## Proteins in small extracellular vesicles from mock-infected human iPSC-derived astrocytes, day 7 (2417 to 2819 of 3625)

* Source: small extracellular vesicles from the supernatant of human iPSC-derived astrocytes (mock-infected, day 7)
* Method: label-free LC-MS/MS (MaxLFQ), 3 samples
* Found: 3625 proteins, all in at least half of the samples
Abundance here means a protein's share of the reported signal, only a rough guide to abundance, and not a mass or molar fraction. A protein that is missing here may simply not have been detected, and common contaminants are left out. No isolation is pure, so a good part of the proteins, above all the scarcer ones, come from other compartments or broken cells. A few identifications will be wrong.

| gene name | share (ppm) | detected in | known location |
| --- | --- | --- | --- |
| NDE1 | 12 | 3/3 | cytoplasm and cytoskeleton |
| THRAP3 | 12 | 3/3 | nucleus and nucleoplasm |
| CYCS | 12 | 2/3 | mitochondrion |
| TIMM8A | 12 | 3/3 | mitochondrion |
| PIP4P2 | 12 | 2/3 | late endosome membrane and lysosome |
| PTRH2 | 12 | 3/3 | mitochondrion |
| C2CD5 | 12 | 3/3 | cytoplasmic vesicle membrane and cytoplasm |
| USP8 | 12 | 3/3 | cytoplasm and nucleus |
| CHADL | 12 | 2/3 | secreted and extracellular space |
| BLOC1S1 | 12 | 3/3 | mitochondrion and cytoplasm |
| MRAS | 12 | 3/3 | cell membrane |
| COL4A2 | 12 | 3/3 | secreted and extracellular space |
| CNBP | 12 | 3/3 | nucleus and cytoplasm |
| S1PR3 | 12 | 3/3 | cell membrane |
| PSMG1 | 12 | 3/3 | cytoplasm and endoplasmic reticulum |
| MOCS2 | 12 | 3/3 | cytoplasm and cytosol |
| HEXB | 12 | 2/3 | lysosome and cytoplasmic vesicle |
| OSBPL9 | 12 | 3/3 | late endosome membrane and Golgi |
| IFT27 | 12 | 3/3 | cell projection and cilium |
| AKT1 | 12 | 3/3 | cytoplasm and nucleus |
| NOL3 | 12 | 3/3 | nucleus and nucleolus |
| RPA2 | 12 | 2/3 | nucleus and pml body |
| PDGFC | 12 | 3/3 | cytoplasm and cytosol |
| DVL2 | 12 | 3/3 | cell membrane and cytoplasm |
| MYCBP | 12 | 3/3 | cytoplasm and nucleus |
| ALDOB | 12 | 3/3 | cytoplasm and cytosol |
| FAM98A | 12 | 3/3 |  |
| COPS6 | 12 | 3/3 | nucleus and cytoplasm |
| ALDH18A1 | 12 | 3/3 | mitochondrion |
| GPRIN1 | 12 | 3/3 | cell membrane and cell projection |
| RAB34 | 12 | 3/3 | cytoplasm and Golgi |
| NRBP1 | 12 | 3/3 | cytoplasm and cell cortex |
| FGF1 | 12 | 3/3 | secreted and cytoplasm |
| CNRIP1 | 12 | 2/3 |  |
| THTPA | 12 | 3/3 | cytoplasm |
| TICAM2/TMED7 | 12 | 3/3 | cytoplasm and Golgi |
| ABRAXAS2 | 12 | 3/3 | cytoplasm and nucleus |
| NPC2 | 12 | 3/3 | secreted and endoplasmic reticulum |
| PPP4R1 | 12 | 3/3 |  |
| LRRFIP1 | 12 | 3/3 | nucleus and cytoplasm |
| TRIM21 | 12 | 3/3 | cytoplasm and cytoplasmic vesicle |
| SORBS2 | 12 | 2/3 | cytoplasm and perinuclear region |
| DKC1 | 12 | 3/3 | nucleus and nucleolus |
| UFL1 | 12 | 3/3 | endoplasmic reticulum and cytoplasm |
| DNAJC9 | 12 | 3/3 | nucleus and cytoplasm |
| MTSS2 | 12 | 3/3 | cytoplasm and cell projection |
| RANBP2 | 12 | 2/3 | nucleus and nuclear pore complex |
| TMEM237 | 12 | 3/3 | membrane and cell projection |
| PCYOX1 | 12 | 3/3 | lysosome |
| SEPHS1 | 12 | 3/3 | cell membrane and nucleus |
| ABCA1 | 12 | 3/3 | cell membrane and endosome |
| RAF1 | 12 | 3/3 | cytoplasm and cell membrane |
| EPB41 | 12 | 3/3 | cytoplasm and cytoskeleton |
| MESD | 12 | 3/3 | endoplasmic reticulum |
| NIF3L1 | 12 | 3/3 | cytoplasm and nucleus |
| KIF3A | 12 | 3/3 | cytoplasm and cytoskeleton |
| ARIH1 | 11 | 3/3 | cytoplasm and nucleus |
| BCAR1 | 11 | 3/3 | cell junction and focal adhesion |
| GOLGA3 | 11 | 3/3 | cytoplasm and Golgi |
| ARHGAP39 | 11 | 3/3 | nucleus |
| PMM1 | 11 | 3/3 | cytoplasm |
| PI4K2A | 11 | 3/3 | Golgi and membrane raft |
| PAK4 | 11 | 3/3 | cytoplasm |
| SHOC2 | 11 | 3/3 | cytoplasm and nucleus |
| SGTB | 11 | 3/3 |  |
| TMOD2 | 11 | 3/3 | cytoplasm and cytoskeleton |
| RAB2B | 11 | 3/3 | cell membrane and endoplasmic reticulum |
| SLC26A6 | 11 | 3/3 | cell membrane and apical cell membrane |
| DHCR24 | 11 | 3/3 | endoplasmic reticulum and Golgi |
| CASKIN2 | 11 | 3/3 | cytoplasm |
| DCTPP1 | 11 | 3/3 | mitochondrion and nucleus |
| INPP4A | 11 | 3/3 | early endosome membrane and recycling endosome membrane |
| ZC3H7B | 11 | 3/3 | nucleus |
| SEL1L | 11 | 3/3 | endoplasmic reticulum |
| CTDSP1 | 11 | 3/3 | nucleus |
| CNPY4 | 11 | 3/3 | secreted |
| PDLIM2 | 11 | 3/3 | cytoplasm and nucleus |
| PUDP | 11 | 3/3 |  |
| HSPA13 | 11 | 2/3 | microsome and endoplasmic reticulum |
| GRK5 | 11 | 3/3 | cytoplasm and nucleus |
| EFHD2 | 11 | 3/3 | membrane raft |
| AJUBA | 11 | 3/3 | cytoplasm and cytoskeleton |
| PITHD1 | 11 | 3/3 | cytoplasm |
| CA3 | 11 | 2/3 | cytoplasm |
| SRSF11 | 11 | 3/3 | nucleus |
| SEC23B | 11 | 3/3 | cytoplasmic vesicle and copii-coated vesicle membrane |
| APBA1 | 11 | 3/3 | cytoplasm and perinuclear region |
| EFL1 | 11 | 3/3 |  |
| VPS36 | 11 | 3/3 | cytoplasm and endosome |
| UMPS | 11 | 3/3 |  |
| IRS2 | 11 | 3/3 | cytoplasm and cytosol |
| CPXM1 | 11 | 2/3 | secreted |
| ALDH4A1 | 11 | 2/3 | mitochondrion |
| GSK3A | 11 | 3/3 |  |
| YBX3 | 11 | 3/3 | cytoplasm and nucleus |
| SARM1 | 11 | 3/3 | cytoplasm and cell projection |
| PTGR1 | 11 | 3/3 | cytoplasm |
| RASAL2 | 11 | 3/3 |  |
| SRSF6 | 11 | 3/3 | nucleus |
| CD274 | 11 | 3/3 | cell membrane and early endosome membrane |
| ANP32B | 11 | 3/3 | nucleus and cytoplasm |
| UBQLN2 | 11 | 3/3 | cytoplasm and nucleus |
| ERH | 11 | 3/3 | nucleus |
| SFXN3 | 11 | 3/3 | mitochondrion |
| NCDN | 11 | 3/3 | cytoplasm and cytosol |
| SLC38A3 | 11 | 2/3 | cell membrane and basolateral cell membrane |
| CRIM1 | 11 | 3/3 | secreted and cell membrane |
| AGL | 11 | 2/3 | cytoplasm |
| VPS11 | 11 | 3/3 |  |
| PTGR2 | 11 | 2/3 | cytoplasm |
| NAXD | 11 | 3/3 | mitochondrion |
| TENM4 | 11 | 2/3 | cell membrane and cell projection |
| SPTLC1 | 11 | 2/3 | endoplasmic reticulum |
| ASPSCR1 | 11 | 3/3 | endomembrane system and endoplasmic reticulum |
| AGXT2 | 11 | 3/3 | mitochondrion |
| CHST7 | 11 | 3/3 | Golgi |
| EFR3B | 11 | 3/3 | cell membrane and cytoplasm |
| SEPTIN4 | 11 | 3/3 | cytoplasm and cell projection |
| DDRGK1 | 11 | 3/3 | endoplasmic reticulum |
| SRSF10 | 11 | 3/3 | nucleus and cytoplasm |
| ABAT | 11 | 3/3 | mitochondrion |
| ADCY6 | 11 | 3/3 | cell membrane and cell projection |
| GYPC | 11 | 3/3 | cell membrane |
| TLNRD1 | 11 | 3/3 |  |
| USP10 | 11 | 3/3 | cytoplasm and nucleus |
| MLEC | 11 | 2/3 | endoplasmic reticulum |
| KIF1B | 11 | 3/3 | cytoplasm and cytoskeleton |
| CERT1 | 11 | 3/3 | cytoplasm and Golgi |
| KIF3B | 11 | 3/3 | cytoplasm and cytoskeleton |
| CAPN7 | 11 | 3/3 | nucleus |
| PTPN12 | 11 | 3/3 | cytoplasm and cell junction |
| TRAPPC3 | 11 | 3/3 | Golgi and endoplasmic reticulum |
| CACNB2 | 11 | 3/3 | cell membrane and sarcolemma |
| EIF3M | 10 | 3/3 | cytoplasm |
| PLSCR1 | 10 | 3/3 | cell membrane and nucleus |
| SERPINB8 | 10 | 3/3 | cytoplasm |
| GRIK2 | 10 | 3/3 | cell membrane and postsynaptic cell membrane |
| RRM1 | 10 | 3/3 | cytoplasm |
| RUFY3 | 10 | 3/3 | cytoplasm and endomembrane system |
| EMC2 | 10 | 2/3 | endoplasmic reticulum |
| ITM2B | 10 | 3/3 | Golgi and cell membrane |
| IPO4 | 10 | 3/3 | cytoplasm and nucleus |
| RNF7 | 10 | 3/3 | cytoplasm and nucleus |
| EML4 | 10 | 3/3 | cytoplasm and cytoskeleton |
| CUL1 | 10 | 3/3 |  |
| POFUT1 | 10 | 2/3 | endoplasmic reticulum |
| MYH11 | 10 | 3/3 | melanosome |
| LIMCH1 | 10 | 3/3 | cytoplasm and cytoskeleton |
| UACA | 10 | 3/3 | nucleus and cytoplasm |
| TOR1AIP2 | 10 | 3/3 | endoplasmic reticulum and nucleus |
| TBC1D9B | 10 | 3/3 | membrane |
| SNAPIN | 10 | 3/3 | membrane and cytoplasm |
| ARFIP1 | 10 | 3/3 | Golgi |
| TMA7 | 10 | 3/3 |  |
| ATP13A2 | 10 | 3/3 | lysosome and late endosome membrane |
| RABGGTB | 10 | 3/3 |  |
| CCZ1B/CCZ1 | 10 | 3/3 | lysosome |
| PIP4P1 | 10 | 3/3 | late endosome membrane and lysosome |
| CRIP1 | 10 | 2/3 |  |
| HYCC1 | 10 | 3/3 | cytoplasm and cytosol |
| CCAR2 | 10 | 3/3 | nucleus and cytoplasm |
| ASAP1 | 10 | 3/3 | cytoplasm and membrane |
| CUL2 | 10 | 3/3 | nucleus |
| SIRT2 | 10 | 3/3 | nucleus and cytoplasm |
| GYG1 | 10 | 3/3 | cytoplasm and nucleus |
| SNU13 | 10 | 3/3 | nucleus and nucleolus |
| LRRC1 | 10 | 3/3 | cytoplasm and membrane |
| TMEFF1 | 10 | 3/3 | cell membrane |
| NUP43 | 10 | 3/3 | chromosome and centromere |
| VPS26B | 10 | 3/3 | cytoplasm and membrane |
| EFNB3 | 10 | 2/3 | membrane |
| LSM6 | 10 | 3/3 | cytoplasm and nucleus |
| SDF2 | 10 | 3/3 | secreted |
| SRPX | 9.9 | 3/3 | cell surface |
| RMDN1 | 9.9 | 2/3 | cytoplasm and cytoskeleton |
| NHSL3 | 9.9 | 3/3 |  |
| AGMAT | 9.9 | 3/3 | mitochondrion |
| LONP1 | 9.9 | 2/3 | mitochondrion |
| MLST8 | 9.9 | 3/3 | lysosome and cytoplasm |
| FBP1 | 9.9 | 3/3 |  |
| ALG2 | 9.9 | 2/3 | endoplasmic reticulum |
| PLBD2 | 9.9 | 3/3 | lysosome |
| SMURF2 | 9.9 | 3/3 | nucleus and cytoplasm |
| MAP1LC3B/MAP1LC3B2 | 9.8 | 2/3 | cytoplasmic vesicle and autophagosome membrane |
| SETD7 | 9.8 | 3/3 | nucleus and chromosome |
| PLOD3 | 9.8 | 3/3 | rough endoplasmic reticulum and endoplasmic reticulum |
| SLC19A1 | 9.8 | 3/3 | cell membrane and apical cell membrane |
| DISP1 | 9.8 | 3/3 | membrane |
| PARD3B | 9.8 | 3/3 | endomembrane system and cell junction |
| UQCRC1 | 9.8 | 3/3 | mitochondrion |
| RNF126 | 9.8 | 3/3 | cytoplasm and nucleus |
| PLAA | 9.7 | 3/3 | nucleus and cytoplasm |
| SLC16A3 | 9.7 | 3/3 | cell membrane and basolateral cell membrane |
| SLC12A7 | 9.7 | 3/3 | cell membrane |
| EWSR1 | 9.7 | 2/3 | nucleus and cytoplasm |
| PRAG1 | 9.7 | 3/3 | cytoplasm and cell junction |
| MAPKAPK2 | 9.7 | 3/3 | cytoplasm and nucleus |
| GMPPA | 9.7 | 3/3 | cytoplasm |
| ALK | 9.7 | 2/3 | cell membrane |
| PRKCD | 9.7 | 3/3 | cytoplasm and perinuclear region |
| SLC5A6 | 9.6 | 3/3 | cell membrane and apical cell membrane |
| RBM3 | 9.6 | 3/3 | nucleus and cytoplasm |
| GAR1 | 9.6 | 3/3 | nucleus and nucleolus |
| RNF114 | 9.6 | 3/3 | cytoplasm and nucleus |
| TAOK2 | 9.6 | 3/3 | cytoplasmic vesicle membrane and cytoplasm |
| UBLCP1 | 9.6 | 2/3 | nucleus |
| GAA | 9.5 | 2/3 | lysosome |
| PRPSAP1 | 9.5 | 3/3 |  |
| TAB2 | 9.5 | 3/3 | membrane and endosome membrane |
| GALM | 9.5 | 3/3 | cytoplasm |
| DAB1 | 9.5 | 3/3 | cytoplasm |
| CHURC1 | 9.4 | 3/3 |  |
| SURF4 | 9.4 | 2/3 | endoplasmic reticulum and Golgi |
| FSD1 | 9.4 | 3/3 | cytoplasm and cytoskeleton |
| CLCN7 | 9.4 | 2/3 | lysosome |
| RPA1 | 9.4 | 2/3 | nucleus and pml body |
| APOL2 | 9.4 | 3/3 | cytoplasm |
| PPP1CC | 9.3 | 3/3 | cytoplasm and nucleus |
| REEP5 | 9.3 | 3/3 | endoplasmic reticulum and sarcoplasmic reticulum membrane |
| NUDT2 | 9.3 | 3/3 |  |
| AP2S1 | 9.3 | 2/3 | cell membrane and membrane |
| FYCO1 | 9.3 | 3/3 | cytoplasmic vesicle and autophagosome |
| DOCK11 | 9.2 | 3/3 |  |
| SUCLG1 | 9.2 | 3/3 | mitochondrion |
| ZW10 | 9.2 | 3/3 | cytoplasm and endoplasmic reticulum |
| CASP7 | 9.2 | 3/3 | cytoplasm and cytosol |
| SLC26A2 | 9.2 | 3/3 | cell membrane and apical cell membrane |
| PTPN14 | 9.2 | 3/3 | cytoplasm and cytoskeleton |
| RNF181 | 9.2 | 3/3 |  |
| PTPN1 | 9.2 | 3/3 | endoplasmic reticulum |
| RBM25 | 9.2 | 3/3 | nucleus and cytoplasm |
| UBP1 | 9.2 | 3/3 | nucleus |
| SRPK2 | 9.2 | 3/3 | cytoplasm and nucleus |
| GRIPAP1 | 9.2 | 3/3 | early endosome membrane and recycling endosome membrane |
| TNS2 | 9.2 | 3/3 | cell junction and focal adhesion |
| RABEP2 | 9.2 | 3/3 | cytoplasm and early endosome |
| HBS1L | 9.2 | 2/3 | cytoplasm |
| LANCL2 | 9.2 | 3/3 | nucleus and cytoplasm |
| MYL6B | 9.2 | 3/3 |  |
| DFFA | 9.2 | 3/3 | cytoplasm |
| USP47 | 9.2 | 3/3 | cytoplasm |
| CDC42EP3 | 9.1 | 3/3 | endomembrane system and cytoplasm |
| COX5A | 9.1 | 3/3 | mitochondrion |
| TOR1AIP1 | 9.1 | 3/3 | nucleus |
| TTC7B | 9.1 | 3/3 | cytoplasm and cytosol |
| GNG7 | 9.1 | 3/3 | cell membrane |
| POLR2B | 9.1 | 2/3 | nucleus |
| NHP2 | 9.1 | 2/3 | nucleus and nucleolus |
| UCHL5 | 9.1 | 3/3 | cytoplasm and nucleus |
| MYORG | 9.1 | 3/3 | nucleus and endoplasmic reticulum |
| AFG2A | 9.1 | 2/3 | cytoplasm and mitochondrion |
| AGO1 | 9.1 | 3/3 | cytoplasm and p-body |
| EIF3F | 9.1 | 2/3 | cytoplasm |
| CSTF2 | 9 | 3/3 | nucleus |
| KCMF1 | 9 | 3/3 | cytoplasm and late endosome |
| CIAO1 | 9 | 3/3 | cytoplasm |
| OGT | 9 | 3/3 | nucleus and cytoplasm |
| ZNRD2 | 9 | 3/3 | cytoplasm |
| FAM168A | 9 | 3/3 |  |
| TBCEL | 9 | 3/3 | cytoplasm and cytoskeleton |
| NEXN | 9 | 3/3 | cytoplasm and cytoskeleton |
| PRXL2B | 9 | 2/3 | cytoplasm and cytosol |
| TMEM63B | 9 | 2/3 | cell membrane and endoplasmic reticulum |
| MAPRE3 | 9 | 3/3 | cytoplasm and cytoskeleton |
| LRRC15 | 9 | 2/3 | cell membrane |
| SDF2L1 | 9 | 3/3 | endoplasmic reticulum |
| ADAM19 | 8.9 | 3/3 | membrane |
| MEGF11 | 8.9 | 3/3 | cell membrane and basolateral cell membrane |
| S100A9 | 8.9 | 2/3 | secreted and cytoplasm |
| METTL26 | 8.9 | 3/3 |  |
| SLC35F1 | 8.9 | 2/3 | cytoplasmic vesicle and secretory vesicle |
| TBC1D24 | 8.9 | 3/3 | cell membrane and cytoplasm |
| VSNL1 | 8.9 | 3/3 |  |
| FXR2 | 8.9 | 3/3 | cytoplasm and cytoplasmic ribonucleoprotein granule |
| WDR45B | 8.9 | 2/3 | preautophagosomal structure and lysosome |
| KPNA1 | 8.9 | 3/3 | cytoplasm and nucleus |
| FLVCR1 | 8.9 | 3/3 | cell membrane and mitochondrion |
| DAB2IP | 8.8 | 3/3 | cytoplasm and cell membrane |
| ABRACL | 8.8 | 3/3 |  |
| ACIN1 | 8.8 | 2/3 | nucleus and nucleoplasm |
| METRN | 8.8 | 3/3 | secreted |
| PKP4 | 8.8 | 3/3 | cell junction and desmosome |
| FEZ2 | 8.8 | 3/3 |  |
| C1orf226 | 8.8 | 2/3 |  |
| CADM3 | 8.8 | 2/3 | cell membrane and cell junction |
| MTMR1 | 8.8 | 3/3 | cell membrane and cytoplasm |
| CNPY3 | 8.7 | 3/3 | endoplasmic reticulum |
| AP3M1 | 8.7 | 3/3 | Golgi and cytoplasmic vesicle membrane |
| TBCD | 8.7 | 3/3 | cell junction and tight junction |
| GYS1 | 8.7 | 3/3 |  |
| UBTF | 8.7 | 2/3 | nucleus and nucleolus |
| SFXN1 | 8.7 | 2/3 | mitochondrion |
| FN3K | 8.7 | 3/3 |  |
| TAP2 | 8.7 | 2/3 | endoplasmic reticulum |
| DMWD | 8.7 | 3/3 | cytoplasm and nucleus |
| EIF2B2 | 8.6 | 2/3 | cytoplasm and cytosol |
| PAK1 | 8.6 | 2/3 | cytoplasm and cell junction |
| ZFAND2B | 8.6 | 3/3 | endoplasmic reticulum |
| NCLN | 8.6 | 3/3 | endoplasmic reticulum |
| HSPA14 | 8.6 | 3/3 | cytoplasm and cytosol |
| UNC5C | 8.6 | 3/3 | cell membrane and cell surface |
| AGA | 8.6 | 2/3 | lysosome |
| TAGLN3 | 8.6 | 3/3 |  |
| FBLN1 | 8.5 | 2/3 | secreted and extracellular space |
| ELFN1 | 8.5 | 3/3 | membrane and cell projection |
| WDR77 | 8.5 | 2/3 | nucleus and cytoplasm |
| SBF2 | 8.5 | 3/3 | cytoplasm and perinuclear region |
| HACL1 | 8.5 | 3/3 | peroxisome |
| DNAJC8 | 8.5 | 3/3 | nucleus |
| UBA5 | 8.5 | 3/3 | cytoplasm and nucleus |
| GEMIN5 | 8.5 | 3/3 | nucleus and nucleoplasm |
| DIABLO | 8.5 | 2/3 | mitochondrion and cytoplasm |
| PDE12 | 8.5 | 2/3 | mitochondrion |
| FADD | 8.4 | 3/3 | cytoplasm |
| SRRT | 8.4 | 3/3 | nucleus and nucleoplasm |
| DTNB | 8.4 | 3/3 | cytoplasm and postsynaptic density |
| QTRT1 | 8.4 | 3/3 | cytoplasm and mitochondrion |
| HEPH | 8.4 | 3/3 | basolateral cell membrane |
| UBL5 | 8.4 | 3/3 | cytoplasm and nucleus |
| CRACD | 8.4 | 3/3 | cytoplasm and cytosol |
| LUZP1 | 8.4 | 3/3 | cytoplasm and cytoskeleton |
| PRCP | 8.3 | 3/3 | lysosome |
| SNCA | 8.3 | 2/3 | cytoplasm and membrane |
| PDGFB | 8.3 | 2/3 | secreted |
| ATP5F1C | 8.3 | 2/3 | mitochondrion |
| CHL1 | 8.3 | 2/3 | cell membrane and secreted |
| GPX8 | 8.3 | 2/3 | membrane |
| NISCH | 8.3 | 3/3 | cell membrane and cytoplasm |
| BORCS5 | 8.3 | 3/3 | lysosome |
| KIFBP | 8.3 | 3/3 | cytoplasm and cytoskeleton |
| WDR13 | 8.3 | 3/3 | nucleus |
| TRAF4 | 8.3 | 3/3 | cytoplasm and nucleus |
| FEN1 | 8.3 | 3/3 | nucleus and nucleolus |
| CIT | 8.2 | 2/3 | cytoplasm |
| CDK16 | 8.2 | 3/3 | cytoplasm and cytoplasmic vesicle |
| C2orf72 | 8.2 | 2/3 |  |
| RANBP9 | 8.2 | 3/3 | cytoplasm and nucleus |
| ADGRL1 | 8.2 | 3/3 | cell membrane and cell projection |
| PLPPR4 | 8.2 | 2/3 | postsynaptic density membrane |
| UAP1 | 8.2 | 3/3 | cytoplasm and cytosol |
| PHLDA1 | 8.2 | 2/3 | cytoplasm and cytoplasmic vesicle |
| PLP1 | 8.1 | 2/3 | cell membrane and myelin membrane |
| BUD31 | 8.1 | 3/3 | nucleus |
| SMARCC2 | 8.1 | 3/3 | nucleus |
| TIA1 | 8.1 | 3/3 | nucleus and cytoplasm |
| DNAJC10 | 8.1 | 3/3 | endoplasmic reticulum |
| AMIGO2 | 8.1 | 3/3 | cell membrane and nucleus |
| TMEM263 | 8.1 | 2/3 | membrane |
| NLGN2 | 8.1 | 3/3 | cell membrane and postsynaptic cell membrane |
| ULBP1 | 8.1 | 3/3 | cell membrane and endoplasmic reticulum |
| SLC12A9 | 8.1 | 3/3 | cell membrane and lysosome |
| DTX3L | 8 | 3/3 | cytoplasm and nucleus |
| IL6ST | 8 | 3/3 | cell membrane and secreted |
| SH2B1 | 8 | 3/3 | cytoplasm and membrane |
| ECI1 | 8 | 2/3 | mitochondrion |
| PNMA2 | 8 | 3/3 | nucleus and nucleolus |
| KIF21A | 8 | 2/3 | cytoplasm and cytoskeleton |
| MT2A/MT1X/MT1G | 8 | 3/3 |  |
| LRRFIP2 | 8 | 3/3 |  |
| SCYL2 | 8 | 3/3 | cytoplasmic vesicle and clathrin-coated vesicle |
| ARHGEF40 | 8 | 3/3 | cytoplasm |
| ACYP1 | 7.9 | 3/3 |  |
| ACOT13 | 7.9 | 2/3 | cytoplasm and cytosol |
| CELF1 | 7.9 | 3/3 | nucleus and cytoplasm |
| CMIP | 7.8 | 3/3 | nucleus and cytoplasm |
| CHCHD3 | 7.8 | 3/3 | mitochondrion and cytoplasm |
| CDC42EP4 | 7.8 | 2/3 | endomembrane system and cytoplasm |
| IQGAP2 | 7.8 | 3/3 |  |
| ALDH3A2 | 7.8 | 2/3 | microsome membrane and endoplasmic reticulum |
| CMTM6 | 7.8 | 2/3 | cell membrane and early endosome membrane |
| FAF1 | 7.8 | 3/3 | nucleus |
| PIK3R2 | 7.8 | 3/3 |  |
| MMUT | 7.8 | 3/3 | mitochondrion and cytoplasm |
| SACM1L | 7.7 | 3/3 | endoplasmic reticulum and Golgi |
| FOLR1 | 7.7 | 2/3 | cell membrane and apical cell membrane |
| ABCA3 | 7.7 | 3/3 | endosome and multivesicular body membrane |
| PWP1 | 7.7 | 3/3 | nucleus and nucleolus |
| CD46 | 7.7 | 3/3 | cytoplasmic vesicle and secretory vesicle |
| PSMG4 | 7.7 | 3/3 |  |
| STXBP6 | 7.7 | 3/3 | cytoplasm and membrane |
| EML1 | 7.7 | 3/3 | cytoplasm and perinuclear region |
| DTX3 | 7.7 | 3/3 | cytoplasm |
| SLC35F6 | 7.6 | 3/3 | mitochondrion and lysosome |
| RALY | 7.6 | 3/3 | nucleus |
| EVL | 7.6 | 3/3 | cytoplasm and cytoskeleton |
| PLEKHF1 | 7.6 | 3/3 | nucleus and cytoplasm |
| IKBKG | 7.6 | 3/3 | cytoplasm and nucleus |
| WDR26 | 7.6 | 3/3 | cytoplasm and nucleus |
| OAT | 7.6 | 2/3 | mitochondrion |
| TTLL12 | 7.5 | 2/3 | cytoplasm and midbody |
| BABAM2 | 7.5 | 3/3 | cytoplasm and nucleus |
| COPS7B | 7.5 | 3/3 | cytoplasm and nucleus |
| DIPK2A | 7.5 | 2/3 | cytoplasmic vesicle and copi-coated vesicle |
| ITPKB | 7.5 | 3/3 | cytoplasm and cytoskeleton |
| YIPF6 | 7.5 | 2/3 | Golgi |
| ECI2 | 7.5 | 2/3 | mitochondrion and peroxisome |
| ARRDC1 | 7.5 | 3/3 | cell membrane |
| PCDH18 | 7.5 | 3/3 | cell membrane |
| MBLAC2 | 7.5 | 3/3 | endoplasmic reticulum and cell membrane |
| SEC11A | 7.4 | 3/3 | endoplasmic reticulum |
| SUPT16H | 7.4 | 3/3 | nucleus and chromosome |
| BCL2L2/PABPN1 | 7.4 | 2/3 | mitochondrion |
| CSTF2T | 7.4 | 2/3 | nucleus |